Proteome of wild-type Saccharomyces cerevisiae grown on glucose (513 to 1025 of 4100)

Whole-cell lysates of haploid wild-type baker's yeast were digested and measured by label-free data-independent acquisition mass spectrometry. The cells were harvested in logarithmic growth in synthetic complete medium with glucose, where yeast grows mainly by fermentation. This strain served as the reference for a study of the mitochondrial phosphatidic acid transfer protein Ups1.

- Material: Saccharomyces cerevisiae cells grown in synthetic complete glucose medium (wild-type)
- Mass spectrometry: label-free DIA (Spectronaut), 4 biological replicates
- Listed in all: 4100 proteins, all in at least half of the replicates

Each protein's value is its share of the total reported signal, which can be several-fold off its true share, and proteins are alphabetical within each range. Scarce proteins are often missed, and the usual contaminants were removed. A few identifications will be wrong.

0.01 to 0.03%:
Gene name	Protein
AAC1	ADP,ATP carrier protein 1
ADE17	Bifunctional purine biosynthesis protein ADE17
ADE2	Phosphoribosylaminoimidazole carboxylase
ADH6	NADP-dependent alcohol dehydrogenase 6
AIM9	Altered inheritance of mitochondria protein 9, mitochondrial
ALD4	Potassium-activated aldehyde dehydrogenase, mitochondrial
ALD5	Aldehyde dehydrogenase 5, mitochondrial
ALO1	D-arabinono-1,4-lactone oxidase
APE1	Vacuolar aminopeptidase 1
ARC19	Actin-related protein 2/3 complex subunit 4
ARC35	Actin-related protein 2/3 complex subunit 2
ARO1	Pentafunctional AROM polypeptide
ASN1	Asparagine synthetase [glutamine-hydrolyzing] 1
ASP1	L-asparaginase 1
ATP3	ATP synthase subunit gamma, mitochondrial
ATP5	ATP synthase subunit 5, mitochondrial
BBC1	Myosin tail region-interacting protein MTI1
BCP1	Protein BCP1
BCY1	cAMP-dependent protein kinase regulatory subunit
CAD1	AP-1-like transcription factor YAP2
CAF20	Cap-associated protein CAF20
CAP1	F-actin-capping protein subunit alpha
CAP2	F-actin-capping protein subunit beta
CAR1	Arginase
CAR2	Ornithine aminotransferase
CCT2	T-complex protein 1 subunit beta
CCT5	T-complex protein 1 subunit epsilon
CCW14	Covalently-linked cell wall protein 14
CDC12	Cell division control protein 12
CDC3	Cell division control protein 3
CDC4	Cell division control protein 4
CHO2	Phosphatidylethanolamine N-methyltransferase
CIC1	Proteasome-interacting protein CIC1
CIT1	Citrate synthase, mitochondrial
CKA2	Casein kinase II subunit alpha'
CLC1	Clathrin light chain
COR1	Cytochrome b-c1 complex subunit 1, mitochondrial
CPA2	Carbamoyl phosphate synthase arginine-specific large chain
CRM1	Exportin-1
CRN1	Coronin-like protein
CUE5	Ubiquitin-binding protein CUE5
DAK1	Dihydroxyacetone kinase 1
DAL81	Transcriptional activator protein DAL81
DBP3	ATP-dependent RNA helicase DBP3
DCS1	m7GpppX diphosphatase
DDC1	DNA damage checkpoint protein 1
DEF1	RNA polymerase II degradation factor 1
DIC1	Mitochondrial dicarboxylate transporter
EBP2	rRNA-processing protein EBP2
EFM5	Protein-lysine N-methyltransferase EFM5
EHT1	Medium-chain fatty acid ethyl ester synthase/esterase 2
ELO3	Fatty acid elongase 3
EMI2	Putative glucokinase-2
EMP24	Endosomal protein P24B
ENT4	Epsin-4
EPS1	ER-retained PMA1-suppressing protein 1
ERG1	Squalene epoxidase ERG1
ERG2	C-8 sterol isomerase ERG2
ERG27	3-keto-steroid reductase ERG27
ERG9	Squalene synthase ERG9
ERV25	Endoplasmic reticulum vesicle protein 25
ERV29	ER-derived vesicles protein ERV29
FAA3	Long-chain-fatty-acid--CoA ligase 3
FPR4	FK506-binding protein 4
FRD1	Fumarate reductase 1
FSF1	Sideroflexin FSF1
FSH1	Family of serine hydrolases 1
GAR1	H/ACA ribonucleoprotein complex subunit GAR1
GCN20	Protein GCN20
GDA1	Guanosine-diphosphatase
GDI1	Rab GDP-dissociation inhibitor
GET4	Golgi to ER traffic protein 4
GIM5	Prefoldin subunit 5
GIS2	Zinc finger protein GIS2
GLC7	Serine/threonine-protein phosphatase PP1-2
GLO2	Hydroxyacylglutathione hydrolase, cytoplasmic isozyme
GLO3	ADP-ribosylation factor GTPase-activating protein GLO3
GLO4	Hydroxyacylglutathione hydrolase, mitochondrial
GLT1	Glutamate synthase [NADH]
GPB2	Guanine nucleotide-binding protein subunit beta 2
GRE2	NADPH-dependent methylglyoxal reductase GRE2
GSF2	Glucose-signaling factor 2
GTT1	Glutathione S-transferase 1
HAM1	Inosine triphosphate pyrophosphatase
HAS1	ATP-dependent RNA helicase HAS1
HEK2	Heterogeneous nuclear rnp K-like protein 2
HEM15	Ferrochelatase, mitochondrial
HHO1	Histone H1
HIS7	Imidazole glycerol phosphate synthase hisHF
HOM3	Aspartokinase
HPT1	Hypoxanthine-guanine phosphoribosyltransferase
HSP78	Heat shock protein 78, mitochondrial
HXT1	Low-affinity glucose transporter HXT1
IDI1	Isopentenyl-diphosphate delta-isomerase
IES6	Chromatin-remodeling complex subunit IES6
IFA38	Very-long-chain 3-oxoacyl-CoA reductase
ILV2	Acetolactate synthase catalytic subunit, mitochondrial
ILV6	Acetolactate synthase small subunit, mitochondrial
IST2	Increased sodium tolerance protein 2
KGD1	2-oxoglutarate dehydrogenase, mitochondrial
KRE6	Beta-glucan synthesis-associated protein KRE6
KRE9	Cell wall synthesis protein KRE9
KRI1	Protein KRI1
KTR3	Probable mannosyltransferase KTR3
LAP3	Cysteine proteinase 1, mitochondrial
LEU4	2-isopropylmalate synthase
LIA1	Deoxyhypusine hydroxylase
LSB3	LAS seventeen-binding protein 3
LSG1	Large subunit GTPase 1
LSM12	Protein LSM12
LSM6	LSM complex subunit LSM6
LSM7	LSM complex subunit LSM7
LYS9	Saccharopine dehydrogenase [NADP(+), L-glutamate-forming]
MAE1	NAD-dependent malic enzyme, mitochondrial
MCK1	Protein kinase MCK1
MDH1	Malate dehydrogenase, mitochondrial
MDH3	Malate dehydrogenase, peroxisomal
MET7	Folylpolyglutamate synthase
MEU1	S-methyl-5'-thioadenosine phosphorylase
MIS1	C-1-tetrahydrofolate synthase, mitochondrial
MKK1	MAP kinase kinase MKK1/SSP32
MLP2	Protein MLP2
MRP8	Uncharacterized protein MRP8
MSS116	ATP-dependent RNA helicase MSS116, mitochondrial
MTC1	Maintenance of telomere capping protein 1
MYO2	Myosin-2
NAT1	N-terminal acetyltransferase A complex subunit NAT1
NCL1	Multisite-specific tRNA:(cytosine-C(5))-methyltransferase
NDE1	External NADH-ubiquinone oxidoreductase 1, mitochondrial
NHP2	H/ACA ribonucleoprotein complex subunit NHP2
NHP6B	Non-histone chromosomal protein 6B
NOG1	Nucleolar GTP-binding protein 1
NOP12	Nucleolar protein 12
NOP2	25S rRNA (cytosine(2870)-C(5))-methyltransferase
NOP7	Pescadillo homolog
NPT1	Nicotinate phosphoribosyltransferase
NQM1	Transaldolase NQM1
NTF2	Nuclear transport factor 2
NUG1	Nuclear GTP-binding protein NUG1
NUP2	Nucleoporin NUP2
OST1	Dolichyl-diphosphooligosaccharide--protein glycosyltransferase subunit 1
OST2	Dolichyl-diphosphooligosaccharide--protein glycosyltransferase subunit OST2
PAM17	Presequence translocated-associated motor subunit PAM17, mitochondrial
PAN1	Actin cytoskeleton-regulatory complex protein PAN1
PAN5	2-dehydropantoate 2-reductase
PDE1	3',5'-cyclic-nucleotide phosphodiesterase 1
PDR16	Phosphatidylinositol transfer protein PDR16
PEP1	Vacuolar protein sorting/targeting protein VPS10
PEP5	E3 ubiquitin-protein ligase PEP5
PGA3	Plasma membrane-associated coenzyme Q6 reductase PGA3
PHO13	4-nitrophenylphosphatase
PHO3	Constitutive acid phosphatase
PKH3	Serine/threonine-protein kinase PKH3
PMR1	Calcium-transporting ATPase 1
PMT1	Dolichyl-phosphate-mannose--protein mannosyltransferase 1
POB3	FACT complex subunit POB3
POL30	Proliferating cell nuclear antigen
POP4	RNases MRP/P 32.9 kDa subunit
PRE1	Proteasome subunit beta type-4
PRE10	Probable proteasome subunit alpha type-7
PRE3	Proteasome subunit beta type-1
PRE6	Proteasome subunit alpha type-4
PRE7	Proteasome subunit beta type-6
PRE8	Proteasome subunit alpha type-2
PRO2	Gamma-glutamyl phosphate reductase
PRP43	Pre-mRNA-splicing factor ATP-dependent RNA helicase PRP43
PRS1	Ribose-phosphate pyrophosphokinase 1
PRS3	Ribose-phosphate pyrophosphokinase 3
PRS5	Ribose-phosphate pyrophosphokinase 5
PTC2	Protein phosphatase 2C homolog 2
PUP2	Proteasome subunit alpha type-5
PWP1	Periodic tryptophan protein 1
QNS1	Glutamine-dependent NAD(+) synthetase
QRI1	UDP-N-acetylglucosamine pyrophosphorylase
RAD23	UV excision repair protein RAD23
RAD50	DNA repair protein RAD50
RAS2	Ras-like protein 2
RBG1	Ribosome-interacting GTPase 1
RIB4	6,7-dimethyl-8-ribityllumazine synthase
RIM1	Single-stranded DNA-binding protein RIM1, mitochondrial
RKI1	Ribose-5-phosphate isomerase
RLP24	Ribosome biogenesis protein RLP24
ROX1	Repressor ROX1
RPA12	DNA-directed RNA polymerase I subunit RPA12
RPA135	DNA-directed RNA polymerase I subunit RPA135
RPA34	DNA-directed RNA polymerase I subunit RPA34
RPA43	DNA-directed RNA polymerase I subunit RPA43
RPB8	DNA-directed RNA polymerases I, II, and III subunit RPABC3
RPC10	DNA-directed RNA polymerases I, II, and III subunit RPABC4
RPC40	DNA-directed RNA polymerases I and III subunit RPAC1
RPL36A	Large ribosomal subunit protein eL36A
RPN11	Ubiquitin carboxyl-terminal hydrolase RPN11
RPN12	26S proteasome regulatory subunit RPN12
RPN13	26S proteasome regulatory subunit RPN13
RPN3	26S proteasome regulatory subunit RPN3
RPN5	26S proteasome regulatory subunit RPN5
RPN6	26S proteasome regulatory subunit RPN6
RPN7	26S proteasome regulatory subunit RPN7
RPN9	26S proteasome regulatory subunit RPN9
RPO21	DNA-directed RNA polymerase II subunit RPB1
RPS14B	Small ribosomal subunit protein uS11B
RPT3	26S proteasome regulatory subunit 6B homolog
RPT5	26S proteasome regulatory subunit 6A
RPT6	26S proteasome regulatory subunit 8 homolog
RRP12	Ribosomal RNA-processing protein 12
RSP5	E3 ubiquitin-protein ligase RSP5
RTC3	Restriction of telomere capping protein 3
RTG2	Retrograde regulation protein 2
RVB1	RuvB-like protein 1
RVB2	RuvB-like protein 2
SAM50	Sorting assembly machinery 50 kDa subunit
SCD6	Protein SCD6
SEC18	Vesicular-fusion protein SEC18
SEC24	Protein transport protein SEC24
SEC63	Protein translocation protein SEC63
SEC65	Signal recognition particle subunit SEC65
SER1	Phosphoserine aminotransferase
SER33	D-3-phosphoglycerate dehydrogenase 2
SFA1	S-(hydroxymethyl)glutathione dehydrogenase
SFH5	Phosphatidylinositol transfer protein SFH5
SHE10	Outer spore wall assembly protein SHE10
SHP1	UBX domain-containing protein 1
SHR3	Secretory component protein SHR3
SIA1	Protein SIA1
SMI1	Cell wall assembly regulator SMI1
SNC2	Synaptobrevin homolog 2
SOL3	6-phosphogluconolactonase 3
SPF1	Endoplasmic reticulum transmembrane helix translocase
SPT16	FACT complex subunit SPT16
SPT5	Transcription elongation factor SPT5
SPT6	Transcription elongation factor SPT6
SRP1	Importin subunit alpha
SRP40	Suppressor protein SRP40
SRP54	Signal recognition particle subunit SRP54
SSB2	Ribosome-associated molecular chaperone SSB2
SSD1	Protein SSD1
STE24	CAAX prenyl protease 1
STO1	Nuclear cap-binding protein complex subunit 1
STT3	Dolichyl-diphosphooligosaccharide--protein glycosyltransferase subunit STT3
SUB1	RNA polymerase II transcriptional coactivator SUB1
SUP35	Eukaryotic peptide chain release factor GTP-binding subunit
TAF14	Transcription initiation factor TFIID subunit 14
TCB3	Tricalbin-3
TCP1	T-complex protein 1 subunit alpha
THO1	Protein THO1
TMA46	Translation machinery-associated protein 46
TMA64	Translation machinery-associated protein 64
TMA7	Translation machinery-associated protein 7
TOM20	Mitochondrial import receptor subunit TOM20
TOM22	Mitochondrial import receptor subunit TOM22
TPM2	Tropomyosin-2
TPS2	Trehalose-phosphatase
TRM1	tRNA (guanine(26)-N(2))-dimethyltransferase, mitochondrial
TRP3	Multifunctional tryptophan biosynthesis protein
TUF1	Elongation factor Tu, mitochondrial
TUP1	General transcriptional corepressor TUP1
TY1A-DR3	Transposon Ty1-DR3 Gag polyprotein
TY1A-LR4	Transposon Ty1-LR4 Gag polyprotein
TY1A-OL	Transposon Ty1-OL Gag polyprotein
TY1B-MR1	Transposon Ty1-MR1 Gag-Pol polyprotein
UBC1	Ubiquitin-conjugating enzyme E2 1
UBC13	Ubiquitin-conjugating enzyme E2 13
UBP6	Ubiquitin carboxyl-terminal hydrolase 6
ULS1	ATP-dependent helicase ULS1
UTP5	U3 small nucleolar RNA-associated protein 5
UTR2	Congo red hypersensitive protein 2
VAC14	Vacuole morphology and inheritance protein 14
VMA7	V-type proton ATPase subunit F
VPS4	Vacuolar protein sorting-associated protein 4
VTC1	Vacuolar transporter chaperone complex subunit 1
VTC2	Vacuolar transporter chaperone complex subunit 2
VTC3	Vacuolar transporter chaperone 3 complex subunit 3
VTC4	Vacuolar transporter chaperone complex subunit 4
YBL036C	Pyridoxal phosphate homeostasis protein
YER156C	MYG1 protein YER156C
YET1	Endoplasmic reticulum transmembrane protein 1
YGR054W	Eukaryotic translation initiation factor 2A
YGR130C	Uncharacterized protein YGR130C
YKE2	Prefoldin subunit 6
YKL033W-A	Probable pseudouridine-5'-phosphatase YKL033W-A
YKT6	Synaptobrevin homolog YKT6
YMR027W	Damage-control phosphatase YMR027W
YNR021W	UPF0674 endoplasmic reticulum membrane protein YNR021W
YPR1	Aldehyde reductase YPR1
YPR148C	Uncharacterized protein YPR148C
YPT1	GTP-binding protein YPT1
YPT52	GTP-binding protein YPT52
YPT7	Ypt/Rab-type GTPase YPT7
YRB1	Ran-specific GTPase-activating protein 1
ZPR1	Zinc finger chaperone ZPR1
ZWF1	Glucose-6-phosphate 1-dehydrogenase

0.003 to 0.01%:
Gene	Description
AAP1	Alanine/arginine aminopeptidase
ABP140	tRNA(Thr) (cytosine(32)-N(3))-methyltransferase
ADE4	Amidophosphoribosyltransferase
AIM41	Altered inheritance of mitochondria protein 41, mitochondrial
ALG9	Alpha-1,2-mannosyltransferase ALG9
ARO7	Chorismate mutase
ARP9	Actin-like protein ARP9
ATG18	Autophagy-related protein 18
ATP17	ATP synthase subunit f, mitochondrial
BDH1	(R,R)-butanediol dehydrogenase
BET3	Trafficking protein particle complex subunit BET3
BRX1	Ribosome biogenesis protein BRX1
CAJ1	Protein CAJ1
CBC2	Nuclear cap-binding protein subunit 2
CBR1	NADH-cytochrome b5 reductase 1
CCS1	Superoxide dismutase 1 copper chaperone
CDC28	Cyclin-dependent kinase 1
CDC37	Hsp90 co-chaperone Cdc37
CDC42	Cell division control protein 42
CDC53	Cell division control protein 53
CEX1	Cytoplasmic export protein 1
CIR1	Probable electron transfer flavoprotein subunit beta
CNS1	Hsp70/Hsp90 co-chaperone CNS1
CRH1	Congo red hypersensitive protein 1
CSE1	Importin alpha re-exporter
CUB1	Cu(2+) suppressing and bleomycin sensitive protein 1
CYB5	Cytochrome b5
CYC3	Holocytochrome-c synthase
DAS1	F-box protein DAS1
DOT5	Peroxiredoxin DOT5
DRS1	ATP-dependent RNA helicase DRS1
EIS1	Eisosome protein 1
ELO2	Fatty acid elongase 2
ELP3	Elongator complex protein 3
EMC1	ER membrane protein complex subunit 1
EMW1	Essential for maintenance of the cell wall protein 1
ENP1	Essential nuclear protein 1
ERB1	Ribosome biogenesis protein ERB1
ERG11	Lanosterol 14-alpha demethylase CYP51
ETR1	Enoyl-[acyl-carrier-protein] reductase, mitochondrial
ETT1	Enhancer of translation termination 1
EUG1	Protein disulfide-isomerase EUG1
EXG1	Glucan 1,3-beta-glucosidase I/II
FCY1	Cytosine deaminase
FET3	Iron transport multicopper oxidase FET3
FOL2	GTP cyclohydrolase 1
GBP2	Serine/arginine (SR)-type shuttling mRNA binding protein GBP2
GCD6	Translation initiation factor eIF2B subunit epsilon
GCD7	Translation initiation factor eIF2B subunit beta
GCS1	ADP-ribosylation factor GTPase-activating protein GCS1
GCV2	Glycine dehydrogenase (decarboxylating), mitochondrial
GCY1	Glycerol 2-dehydrogenase (NADP(+))
GEA2	ARF guanine-nucleotide exchange factor 2
GIM3	Prefoldin subunit 4
GLR1	Glutathione reductase
GOR1	Glyoxylate reductase 1
GPD2	Glycerol-3-phosphate dehydrogenase [NAD(+)] 2, mitochondrial
GRX1	Glutaredoxin-1
GRX3	Monothiol glutaredoxin-3
GSH2	Glutathione synthetase GSH2
HCH1	Hsp90 co-chaperone HCH1
HEM2	Delta-aminolevulinic acid dehydratase
HMF1	Protein HMF1
HMT1	Protein arginine N-methyltransferase 1
HOG1	Mitogen-activated protein kinase HOG1
HYR1	Glutathione peroxidase-like peroxiredoxin HYR1
IES1	Ino eighty subunit 1
IKI3	Elongator complex protein 1
IMD4	Inosine-5'-monophosphate dehydrogenase 4
ISD11	Protein ISD11
KAP95	Importin subunit beta-1
KGD2	Dihydrolipoyllysine-residue succinyltransferase component of 2-oxoglutarate dehydrogenase complex, mitochondrial
KRE33	RNA cytidine acetyltransferase
KTR1	Alpha-1,2 mannosyltransferase KTR1
LAP2	Leucine aminopeptidase 2
LSM5	LSM complex subunit LSM5
LYS20	Homocitrate synthase, cytosolic isozyme
MAK21	Ribosome biogenesis protein MAK21
MAM33	Mitochondrial acidic protein MAM33
MDM38	Mitochondrial distribution and morphology protein 38
MDY2	Ubiquitin-like protein MDY2
MET22	3'(2'),5'-bisphosphate nucleotidase
MGM101	Mitochondrial genome maintenance protein MGM101
MNN5	Alpha-1,2-mannosyltransferase MNN5
MNN9	Mannan polymerase complexes subunit MNN9
MNP1	Large ribosomal subunit protein bL12m
MRI1	Methylthioribose-1-phosphate isomerase
MSC7	Putative aldehyde dehydrogenase-like protein YHR039C
MTR4	ATP-dependent RNA helicase DOB1
MXR1	Peptide methionine sulfoxide reductase
NET1	Nucleolar protein NET1
NIP7	60S ribosome subunit biogenesis protein NIP7
NKP1	Inner kinetochore subunit NKP1
NMA1	Nicotinamide/nicotinic acid mononucleotide adenylyltransferase 1
NMD3	60S ribosomal export protein NMD3
NOP4	Nucleolar protein 4
NOP6	Nucleolar protein 6
NPA3	GPN-loop GTPase 1
NSA2	Ribosome biogenesis protein NSA2
NSP1	Nucleoporin NSP1
NUM1	Nuclear migration protein NUM1
NUP60	Nucleoporin NUP60
OAC1	Mitochondrial oxaloacetate transport protein
OM14	Mitochondrial outer membrane protein OM14
OPI3	Phosphatidyl-N-methylethanolamine N-methyltransferase
ORM2	Protein ORM2
OSH7	Oxysterol-binding protein homolog 7
OSM1	Fumarate reductase 2
OXP1	5-oxoprolinase
PAC10	Prefoldin subunit 3
PAT1	Deadenylation-dependent mRNA-decapping factor PAT1
PBI2	Protease B inhibitor 2
PBP1	PAB1-binding protein 1
PCM1	Phosphoacetylglucosamine mutase
PCS60	Oxalate--CoA ligase
PDR15	ATP-dependent permease PDR15
PEP3	Vacuolar membrane protein PEP3
PHO84	Inorganic phosphate transporter PHO84
PHO85	Cyclin-dependent protein kinase PHO85
PNO1	Pre-rRNA-processing protein PNO1
PPT1	Serine/threonine-protein phosphatase T
PRB1	Cerevisin
PRE4	Proteasome subunit beta type-7
PRX1	Peroxiredoxin PRX1, mitochondrial
PSE1	Importin subunit beta-3
PSP2	Protein PSP2
PTH2	Peptidyl-tRNA hydrolase 2
PUP3	Proteasome subunit beta type-3
PUS7	Multisubstrate pseudouridine synthase 7
PUS9	tRNA pseudouridine(32) synthase, mitochondrial
PYC2	Pyruvate carboxylase 2
RAD4	DNA repair protein RAD4
RBG2	Ribosome-interacting GTPase 2
RCK2	Serine/threonine-protein kinase RCK2
RDI1	Rho GDP-dissociation inhibitor
RET3	Coatomer subunit zeta
RFA1	Replication factor A protein 1
RFC2	Replication factor C subunit 2
RHO3	GTP-binding protein RHO3
RIB3	3,4-dihydroxy-2-butanone 4-phosphate synthase
RIO2	Serine/threonine-protein kinase RIO2
RLP7	Ribosome biogenesis protein RLP7
RPA14	DNA-directed RNA polymerase I subunit RPA14
RPA49	DNA-directed RNA polymerase I subunit RPA49
RPC19	DNA-directed RNA polymerases I and III subunit RPAC2
RPF2	Ribosome biogenesis protein RPF2
RPT4	26S proteasome subunit RPT4
RRB1	Ribosome assembly protein RRB1
RRI2	COP9 signalosome complex subunit 10
RRP3	ATP-dependent rRNA helicase RRP3
RTS1	Serine/threonine-protein phosphatase 2A 56 kDa regulatory subunit delta isoform
RVS161	Reduced viability upon starvation protein 161
SAC1	Phosphatidylinositol-3-phosphatase SAC1
SAM4	Homocysteine S-methyltransferase 2
SCS7	Ceramide very long chain fatty acid hydroxylase SCS7
SEC16	COPII coat assembly protein SEC16
SEC17	Alpha-soluble NSF attachment protein
SEC7	ADP-ribosylation factor guanine nucleotide-exchange factor SEC7
SEC72	Translocation protein SEC72
SEH1	Nucleoporin SEH1
SEY1	Protein SEY1
SFB3	SED5-binding protein 3
SFM1	Protein arginine N-methyltransferase SFM1
SHB17	Sedoheptulose 1,7-bisphosphatase
SHS1	Seventh homolog of septin 1
SIT4	Serine/threonine-protein phosphatase PP1-1
SKP1	Suppressor of kinetochore protein 1
SLC1	1-acyl-sn-glycerol-3-phosphate acyltransferase
SNC1	Synaptobrevin homolog 1
SNF4	5'-AMP-activated protein kinase subunit gamma
SNQ2	Protein SNQ2
SOD2	Superoxide dismutase [Mn], mitochondrial
SOL1	6-phosphogluconolactonase-like protein 1
SPA2	Protein SPA2
SPT15	TATA-box-binding protein
SRP14	Signal recognition particle subunit SRP14
SSE2	Heat shock protein homolog SSE2
SSH1	Sec sixty-one protein homolog
SSP120	Protein SSP120
STB2	Protein STB2
SVL3	Styryl dye vacuolar localization protein 3
SWP1	Dolichyl-diphosphooligosaccharide--protein glycosyltransferase subunit SWP1
SXM1	Importin beta SMX1
SYP1	Suppressor of yeast profilin deletion
TAF6	SAGA complex/transcription factor TFIID complex subunit TAF6
TAZ1	Tafazzin
TIF4632	Eukaryotic initiation factor 4F subunit p130
TIM50	Mitochondrial import inner membrane translocase subunit TIM50
TIM9	Mitochondrial import inner membrane translocase subunit TIM9
TMA22	Translation machinery-associated protein 22
TOS1	Probable circularly permuted 1,3-beta-glucanase TOS1
TPA1	Prolyl 3,4-dihydroxylase TPA1
TPD3	Protein phosphatase PP2A regulatory subunit A
TPS3	Trehalose synthase complex regulatory subunit TPS3
TRM8	tRNA (guanine-N(7)-)-methyltransferase
UBP2	Ubiquitin carboxyl-terminal hydrolase 2
UGA1	4-aminobutyrate aminotransferase
URA6	Uridylate kinase
UTP10	U3 small nucleolar RNA-associated protein 10
UTP15	U3 small nucleolar RNA-associated protein 15
UTP4	U3 small nucleolar RNA-associated protein 4
VAC8	Vacuolar protein 8
VIP1	Inositol hexakisphosphate and diphosphoinositol-pentakisphosphate kinase
XPT1	Xanthine phosphoribosyltransferase 1
YAR1	Ankyrin repeat-containing protein YAR1
YBT1	ATP-dependent bile acid permease
YCF1	Metal resistance protein YCF1
YET3	Endoplasmic reticulum transmembrane protein 3
YHM2	Citrate/oxoglutarate carrier protein
YIP3	Prenylated Rab acceptor 1
YJR142W	Uncharacterized protein YJR142W
YKR018C	IML2-like protein YKR018C
YLR173W	Putative uncharacterized protein YLR173W
YLR179C	Uncharacterized protein YLR179C
YLR460C	Uncharacterized protein YLR460C
YNK1	Nucleoside diphosphate kinase
YNL108C	Uncharacterized protein YNL108C
YOL057W	Probable dipeptidyl peptidase 3
YRB30	Ran-specific GTPase-activating protein 30
YTM1	Ribosome biogenesis protein YTM1
ZRC1	Vacuolar zinc transporter ZRC1
ZTA1	Probable quinone oxidoreductase